FYPP3 Phytochrome-associated serine/threonine-protein phosphatase 3, Arabidopsis thaliana [Q9LHE7]

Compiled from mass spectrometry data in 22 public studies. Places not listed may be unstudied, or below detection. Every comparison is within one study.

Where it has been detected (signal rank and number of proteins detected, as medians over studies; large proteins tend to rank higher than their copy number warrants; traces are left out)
- seed	#1500 of 7800 (1 study)
- rosette	#1300 of 4600 (2 studies, 1200 to 1300)
- leaf epidermis (Arabidopsis thaliana with Fusarium graminearum)	#1400 of 3600 (1 study)
- whole plant	#1700 of 4600 (4 studies, 1300 to 6200)
- leaf	#1600 of 2700 (2 studies, 1500 to 1800)
- seedling	#2400 of 6100 (5 studies, 1600 to 3700)
- root	#3300 of 6600 (5 studies, 860 to 4200)
- shoot	#3000 of 5200 (2 studies, 2000 to 4000)

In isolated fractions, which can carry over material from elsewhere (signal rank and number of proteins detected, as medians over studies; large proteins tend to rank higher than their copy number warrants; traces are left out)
- cell suspension culture, soluble fraction	#640 of 6000 (1 study)
- hypocotyl, cytosol	#610 of 2900 (1 study)

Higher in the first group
- nitrogen starvation vs control with nitrogen, in atg7 knockout [Arabidopsis thaliana plants]: 1.5× (n=4)

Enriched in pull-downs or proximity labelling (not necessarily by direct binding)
- TML-AP-2μ-linker-GFP pull-down vs Col-0 control pull-down [anti-GFP pull-downs from 5-day-old Arabidopsis thaliana seedlings]: quantified only in TML-AP2u-linker-GFP bait (n=3)